max (Protein max), Danio rerio

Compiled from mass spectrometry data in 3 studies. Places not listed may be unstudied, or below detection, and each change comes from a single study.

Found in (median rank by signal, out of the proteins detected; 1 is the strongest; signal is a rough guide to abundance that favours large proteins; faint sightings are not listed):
- larval trunk | #3600 of 5700 (1 study)
- embryo | #4200 of 7700 (1 study)
- PAC2 cells | #4200 of 6400 (1 study)

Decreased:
- day 14 (stationary phase) vs day 8 (exponential phase), in zebrafish PAC2 embryonic cell line cultured cells: 3.8× (n=4)
- day 18 (early stationary phase) vs day 7 (mid-exponential phase), in zebrafish PAC2 embryonic cell line cultured cells: 2.6× (n=3)